== L-2-hydroxyglutarate dehydrogenase, mitochondrial (Tc00.1047053509799.140), Trypanosoma cruzi [Q4DII7] ==

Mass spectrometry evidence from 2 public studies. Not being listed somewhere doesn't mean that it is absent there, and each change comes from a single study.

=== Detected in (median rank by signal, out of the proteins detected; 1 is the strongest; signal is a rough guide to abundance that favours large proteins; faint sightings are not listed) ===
• epimastigotes  no. 590 of 7500 (1 study)
• trypomastigotes  no. 760 of 3400 (1 study)
• cultured cells  no. 1100 of 1900 (1 study)
• amastigotes  no. 1800 of 4700 (1 study)
• cultured cells  no. 1200 of 1900 (1 study)

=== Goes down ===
• Trypanosoma cruzi CL Brener parasites | amastigote vs epimastigote stage | 4.2x (n=8)